Title: PEX26 Peroxisome assembly protein 26 in Homo sapiens [Q7Z412]

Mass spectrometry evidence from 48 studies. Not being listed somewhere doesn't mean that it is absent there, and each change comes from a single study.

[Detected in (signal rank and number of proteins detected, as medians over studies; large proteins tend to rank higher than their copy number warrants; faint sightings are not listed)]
  A431 cells	rank 3200 of 7900 (1 study)
  jejunal mucosa	rank 3400 of 6400 (1 study)
  SK-MEL-2 cells	rank 3800 of 8000 (1 study)
  adrenal gland	rank 3400 of 6300 (1 study)
  K562 cells	rank 3800 of 7500 (3 studies, 3200 to 5000)
  NCI-H2030 cells	rank 4100 of 7900 (1 study)
  SW620 cells	rank 3700 of 6500 (1 study)
  glioma stem cells	rank 3900 of 7000 (1 study)
  patient-derived tumoroids	rank 3900 of 6600 (1 study)
  liver spheroids	rank 3700 of 5900 (1 study)
  colorectal cancer organoids	rank 3900 of 6400 (1 study)
  cultured adipocytes	rank 3800 of 6000 (1 study)
  Caco-2 cells	rank 4300 of 7400 (1 study)
  intestinal organoid monolayers (Homo sapiens with microbial community)	rank 4000 of 6300 (1 study)
  NCI-H1975 cells	rank 4600 of 7900 (1 study)
  Caco-2 cells (Homo sapiens with Severe acute respiratory syndrome coronavirus 2)	rank 4400 of 7400 (1 study)
  jejunal enterocytes	rank 4100 of 6200 (1 study)
  MCF7 cells	rank 4600 of 7800 (1 study)
  Jurkat cells	rank 4600 of 7500 (3 studies, 3300 to 5700)
  KM12 cells	rank 4500 of 6700 (1 study)
  HMy2.C1R cells	rank 4900 of 7700 (1 study)
  Calu-3 cells (Homo sapiens with Severe acute respiratory syndrome coronavirus 2)	rank 5000 of 7400 (1 study)
  SK-MEL-147 cells	rank 5200 of 8000 (1 study)
  Huh7 cells	rank 5100 of 7600 (1 study)
  CD4+ T cells	rank 5200 of 7700 (1 study)
  HEK293 cells	rank 5400 of 8300 (2 studies, 4900 to 6000)
  Huh7 cells (Homo sapiens with Severe acute respiratory syndrome coronavirus 2)	rank 5300 of 7600 (1 study)
  HEK293T cells	rank 5400 of 7800 (3 studies, 3700 to 6900)
  1321N1 cells	rank 7100 of 11000 (1 study)
  MDA-MB-468 cells	rank 7400 of 11000 (1 study)

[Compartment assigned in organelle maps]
  peroxisome	HEK293 cells, iNeurons
  endoplasmic reticulum (UniProt gives peroxisome)	A549 cells

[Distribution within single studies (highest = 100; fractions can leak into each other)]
  pleura cancer cell lines 100, autonomic ganglia cancer cell lines 65, biliary tract cancer cell lines 64, soft tissue cancer cell lines 63, down to thyroid cancer cells 29
  HCC1419 cells 100, T47D cells 64, BT-20 cells 63, HCC38 cells 58, down to MCF7 cells 38
  A431 cells 100, K562 cells 84, Jurkat cells 79, SK-MEL-2 cells 69, down to SK-MEL-147 cells 29

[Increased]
  22Rv1 prostate cancer cells vs benign RWPE-1 cells, both in MEM, in human 22Rv1 prostate cancer cells vs human RWPE-1 benign prostate epithelial cells: 3× (n=3)
  bleomycin (60 ug/mL, 72 h) vs DMSO control, in human A549 lung adenocarcinoma cells: 1.9× (n=5)
  day 14 of neuronal induction vs undifferentiated iPSCs, in human iPSC-derived cells carrying doxycycline-inducible NGN2, cultured feeder-free: 1.6× (n=3)
  iPSC 201B7 vs parental dermal fibroblasts, in human induced pluripotent stem cells 201B7 vs human dermal fibroblasts HDF1388 in culture: 2× (n=3)
  passage 0 vs day 17 of differentiation, in human induced pluripotent stem cells differentiated into keratinocytes in culture: 1.6× (n=5)
  day 17 of differentiation vs day 0 iPSCs, in human Ff-I01 iPSCs differentiated into hepatocyte-like cells in 2D culture: 3.7× (n=2)
  day 21 of differentiation vs day 0 iPSCs, in human Ff-I01 iPSCs differentiated into hepatocyte-like cells in 2D culture: 3.1× (n=3)
  LNCaP prostate cancer cells vs benign RWPE-1 cells, both in MEM, in human LNCaP prostate cancer cells vs human RWPE-1 benign prostate epithelial cells: 1.5× (n=3)
  compound T (48 h) vs DMSO, in human LNCaP cells: 1.5× (n=3)
  long-term estrogen deprivation vs parental regular medium, in human MCF7 breast cancer cells: 1.8× (n=3)
  PC3 prostate cancer cells vs benign RWPE-1 cells, both in MEM, in human PC3 prostate cancer cells vs human RWPE-1 benign prostate epithelial cells: 1.7× (n=3)
  day 3 vs day 0 of neuronal induction, 2D culture, in human ReNcell neural stem cells differentiated into neurons: 2.3× (n=2)
  day 8 vs day 0 of neuronal induction, 2D culture, in human ReNcell neural stem cells differentiated into neurons: 2.9× (n=2)
  day 18 vs day 0 of neuronal induction, 2D culture, in human ReNcell neural stem cells differentiated into neurons: 1.4× (n=2)
  KSFM vs MEM culture medium in RWPE-1 cells, in human RWPE-1 benign prostate epithelial cells: 1.9× (n=3)
  10 µM TBBPS vs DMSO (4 days), in in vitro differentiated human SGBS adipocytes: 1.6× (n=4)
  10 µM TCBPS vs DMSO (4 days), in in vitro differentiated human SGBS adipocytes: 1.5× (n=4)
  rosiglitazone vs DMSO (8 days), in in vitro differentiated human SGBS adipocytes: 1.5× (n=3)
  10 µM TBBPS vs DMSO (8 days), in in vitro differentiated human SGBS adipocytes: 1.6× (n=4)
  10 µM TCBPS vs DMSO (8 days), in in vitro differentiated human SGBS adipocytes: 1.6× (n=4)
  differentiation for 10 days vs undifferentiated, wild type, in human SH-SY5Y neuroblastoma cells: 1.9× (n=3)

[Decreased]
  BRAF-inhibitor-resistant A375R vs parental A375, both DMSO-treated, in BRAF-inhibitor-resistant human A375R melanoma cells selected with PLX4032 vs human A375 melanoma cells: 1.7× (n=4)
  orthochromatic stage vs polychromatophilic stage, in FACS-sorted erythroid cells from in vitro differentiation of human CD34+ hematopoietic stem and progenitor cells: 2.3× (n=4)
  5 µM FRB44 vs untreated, in patient-derived GNS166 glioma stem cells cultured as adherent neural stem cell cultures: 2.8× (n=4)
  5 µM FRB56 vs untreated, in patient-derived GNS166 glioma stem cells cultured as adherent neural stem cell cultures: 2.7× (n=4)
  CB039 (24 h) vs DMSO, in human HCT-116 colon cancer cells: 2× (n=4)
  CB093 (24 h) vs DMSO, in human HCT-116 colon cancer cells: 1.6× (n=4)
  DMAG-17 (3 days) vs untreated, in proliferative early-passage human IMR90 lung fibroblasts: 1.7× (n=3)
  day 1 vs day 0 of neuronal differentiation, in H9 human embryonic stem cells differentiating into induced neurons by NGN2 induction: 1.6× (n=2)
  day 2 vs day 0 of neuronal differentiation, in H9 human embryonic stem cells differentiating into induced neurons by NGN2 induction: 1.9× (n=2)
  day 4 vs day 0 of neuronal differentiation, in H9 human embryonic stem cells differentiating into induced neurons by NGN2 induction: 2.6× (n=2)
  day 6 vs day 0 of neuronal differentiation, in H9 human embryonic stem cells differentiating into induced neurons by NGN2 induction: 2.5× (n=2); this study has 3 more such comparisons
  day 4 of differentiation vs day 0 iPSCs, in human Ff-I01 iPSCs differentiated into hepatocyte-like cells in 2D culture: 2.1× (n=2)
  day 9 of differentiation vs day 0 iPSCs, in human Ff-I01 iPSCs differentiated into hepatocyte-like cells in 2D culture: 2.1× (n=3)
  doxycycline-induced CDS2 knockout vs DMSO vehicle, in human OMM2.5 uveal melanoma cells expressing Cas9 with a doxycycline-inducible CDS2 sgRNA: 2× (n=3)
  JNJ-64619178 plus indisulam (96 h) vs DMSO, in human PSN1 pancreatic cancer cells: 1.7× (n=8)
  10 µM TBBPA vs DMSO (8 days), in in vitro differentiated human SGBS adipocytes: 1.9× (n=4)
  10 µM TCBPA vs DMSO (8 days), in in vitro differentiated human SGBS adipocytes: 2.5× (n=4)
  temozolomide for 6 days vs untreated, in human U251 glioblastoma cells under continuous temozolomide treatment: 1.8× (n=5)

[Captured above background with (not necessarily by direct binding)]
  APEX2-ULK1 wild type vs APEX2 alone, both tethered to mitochondria, in APEX2 proximity-labelling streptavidin pull-downs from human U2OS Flp-In T-REx cells expressing mitochondria-anchored FRB-FIS1: quantified only in ULK1 wild-type (n=3)